# yscB – Uncharacterized protein YscB, Bacillus subtilis [P94517]

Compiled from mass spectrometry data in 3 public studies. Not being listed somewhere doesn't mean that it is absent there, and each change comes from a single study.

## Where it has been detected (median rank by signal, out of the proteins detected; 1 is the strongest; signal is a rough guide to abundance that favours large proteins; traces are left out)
  cultured cells	no. 830 of 1700 (1 study)

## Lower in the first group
  60 min at 54 °C vs before heat shock, wild type, in Bacillus subtilis cultures grown in LB medium at 37 °C: 3.4× (n=3)
  20 h vs 8 h of biofilm growth, in pellicle biofilm of Bacillus subtilis NCIB 3610: 8× (n=3)